**Ormdl3 – ORM1-like protein 3, Mus musculus [Q9CPZ6]**

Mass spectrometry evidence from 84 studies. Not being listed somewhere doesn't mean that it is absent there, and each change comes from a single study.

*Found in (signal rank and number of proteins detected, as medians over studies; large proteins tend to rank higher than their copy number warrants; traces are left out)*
subcutaneous adipose tissue — #1900 of 8700 (1 study)
adipose tissue — #2000 of 6500 (1 study)
ovary — #2200 of 7900 (1 study)
visceral adipose tissue — #2400 of 8700 (1 study)
brown adipose tissue — #2000 of 5300 (5 studies, 1400 to 3100)
retina — #2100 of 5300 (6 studies, 480 to 3800)
kidney glomerulus — #2800 of 8800 (1 study)
subcutaneous white adipose tissue — #2500 of 6900 (2 studies, 2100 to 3000)
cardiomyocytes — #2400 of 5500 (1 study)
sperm — #2200 of 4200 (1 study)
embryonic fibroblasts — #3300 of 7900 (4 studies, 1400 to 4000)
calvarial osteoblasts — #2700 of 4800 (1 study)
NCU10K cells — #2400 of 3600 (1 study)
peritoneal mast cells — #2800 of 4700 (1 study)
osteoclasts — #2500 of 3500 (1 study)
liver — #3300 of 5900 (11 studies, middle half 2600 to 4700)
Paneth cells — #3000 of 4600 (1 study)
pancreas — #3900 of 7400 (2 studies, 3600 to 4200)
cortical neurons — #3600 of 6500 (2 studies, 2600 to 4600)
sciatic nerve — #3800 of 7200 (3 studies, 2000 to 4300)
primary neurons — #4400 of 9200 (1 study)
spinal cord stem cell cultures — #4100 of 7700 (1 study)
hippocampal neurons — #4300 of 8000 (1 study)
IMG microglial cells — #4300 of 8100 (1 study)
dorsal root ganglion — #4500 of 8800 (2 studies, 2900 to 6100)
cultured microglia — #4000 of 7000 (1 study)
Th17 cells — #3800 of 6000 (1 study)
microglia — #4100 of 7000 (3 studies, 3900 to 4400)
LM3 cells — #3800 of 5800 (1 study)
testis — #4700 of 8400 (3 studies, 3000 to 6900)
embryo head — #4400 of 7400 (1 study)
C2C12 cells — #4500 of 7200 (1 study)
ML-1 cells — #4500 of 7100 (1 study)
spermatogonia — #4500 of 7300 (1 study)
heart — #4200 of 6000 (1 study)
thoracic aorta — #4800 of 7900 (1 study)
Hepa 1-6 cells — #4800 of 7800 (1 study)
kidney — #5000 of 8100 (2 studies, 3300 to 6600)
BV-2 cells — #5000 of 8100 (1 study)
hippocampus — #4700 of 6800 (1 study)
spleen — #5300 of 8700 (2 studies, 5000 to 5600)
lung — #5300 of 8500 (2 studies, 4800 to 5800)
fibroblasts — #5100 of 7900 (1 study)
brain — #5300 of 8300 (3 studies, 5200 to 7000)
Th2 cells — #4900 of 7100 (1 study)
spinal cord macrophages — #5600 of 8400 (1 study)
intestine — #5600 of 8000 (1 study)

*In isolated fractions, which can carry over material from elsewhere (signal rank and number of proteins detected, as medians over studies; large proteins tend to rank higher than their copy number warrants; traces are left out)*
bone marrow, membranes — #1600 of 8500 (1 study)
brain microvessels, microvascular fragments — #2100 of 9100 (1 study)

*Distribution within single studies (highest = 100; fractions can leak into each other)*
liver 100, kidney 44, brain 41
sciatic nerve 100, paw skin 74, dorsal root ganglion 64, dorsal spinal cord 42
fractions of 4T1 cells: blebbisomes 100, 2800 g pellet 95, motile vesicles 73, large extracellular vesicles 27, down to small extracellular vesicles 4

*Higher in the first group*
8-cell embryo vs 4-cell embryo — mouse oocytes and preimplantation embryos — quantified only in 8-cell (n=3)
Myc knockout vs control — splenic follicular B cells from mice, sorted and activated in culture with anti-IgM and IL-4 for 24 h — 4.5-fold (n=3)
CD3/CD28 activation for 24 h vs non-stimulated, empty vector — primary CD4+ T cells from mice transduced with an empty vector — 1.7-fold (n=4)
CD3/CD28 activation for 48 h vs non-stimulated, empty vector — primary CD4+ T cells from mice transduced with an empty vector — 2.3-fold (n=4)
Usp30 knockout vs wild type, IL-2 maintained — in vitro activated cytotoxic T lymphocytes from mouse, maintained in IL-2 — 1.9-fold (n=4)
CYLD-deficient vs wild-type, day 3 of reprogramming — mouse embryonic fibroblasts and early iPSC colonies during reprogramming with Yamanaka factors — 2.4-fold (n=3)
CYLD-deficient vs wild-type, day 4 of reprogramming — mouse embryonic fibroblasts and early iPSC colonies during reprogramming with Yamanaka factors — 2-fold (n=3)
6-AN/Cys@ZIF-8 (24 h) vs untreated — mouse Hepa1-6 hepatoma cells — 1.7-fold (n=4)
lanifibranor (30 mg/kg, 21 days) vs vehicle — liver of female Lal-/- (lysosomal acid lipase-deficient) mice — 2.1-fold (n=4)
beta-cell Vps41 knockout vs floxed control — pancreatic islets of female mice — 1.7-fold (n=3)

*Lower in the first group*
activated vs naive — primary B cells from mouse lymph nodes — quantified only in Naive (n=3)
Mtch2 siRNA knockdown vs control siRNA — mitochondria isolated from immortalized mouse brown adipocytes differentiated in culture — 1.5-fold (n=4)
medium from Atg7 knockout adipocytes vs medium from wild type adipocytes, both on high-fat diet — medium conditioned for 24 h by gonadal white adipose tissue adipocytes from high-fat-diet-fed mice — 2.2-fold (n=4)
liver-specific Lonp1 knockout vs wild type — liver of mice — 1.9-fold (n=3)
C26 tumour-bearing cachexia vs PBS control, both vehicle-treated — liver of adult male CD2F1 mice — 1.7-fold (n=4)
postnatal day 5 vs day 2 — oocytes isolated from mouse ovaries — 3.2-fold (n=6)
zygotene vs leptotene spermatocytes — sorted male germ cells from mouse testis — 3-fold (n=3)

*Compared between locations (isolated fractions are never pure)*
MoVes vs small EVs — extracellular vesicles from mouse 4T1 breast cancer cells — 20-fold higher (n=3)
MoVes vs large EVs — extracellular vesicles from mouse 4T1 breast cancer cells — 2.3-fold higher (n=3)
liver vs brain — Mus musculus — 2.4-fold higher (n=2)